**BCKDHA – 2-oxoisovalerate dehydrogenase subunit alpha, Sus scrofa [F1RHA0]**

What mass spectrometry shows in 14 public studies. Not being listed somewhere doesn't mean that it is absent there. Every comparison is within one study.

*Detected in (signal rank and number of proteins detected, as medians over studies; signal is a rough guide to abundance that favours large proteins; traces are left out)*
pituitary gland [#940 of 6400 (1 study)]
heart [#660 of 2400 (1 study)]
pancreas [#1200 of 6000 (1 study)]
heart left ventricle [#790 of 2400 (2 studies, 650 to 920)]
liver [#710 of 1900 (1 study)]
ileum [#1000 of 3300 (1 study)]
stomach pylorus [#1100 of 3000 (1 study)]
stomach fundus [#960 of 2400 (1 study)]
anterior pituitary cells [#1600 of 6400 (1 study)]
caudate nucleus [#1400 of 5100 (1 study)]
granulosa cells [#1300 of 3700 (2 studies, 1100 to 1500)]
distal colon [#1300 of 3200 (1 study)]
cerebral cortex [#1600 of 4600 (1 study)]
cecum [#1500 of 3500 (1 study)]
proximal colon [#1600 of 3500 (1 study)]
skeletal muscle [#1500 of 3000 (1 study)]
duodenum [#2100 of 3500 (1 study)]
longissimus dorsi muscle [#2700 of 5100 (1 study)]
lung [#3100 of 6100 (1 study)]

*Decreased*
6 months vs 0 months old, small-body Lijiang pigs — longissimus dorsi muscle of small-body Lijiang pigs — 2.2× (n=3)
Duchenne muscular dystrophy model (DMD exon 52 deletion) vs wild type — skeletal muscle (tibialis cranialis) of 3.5-month-old pigs — 1.6× (n=3)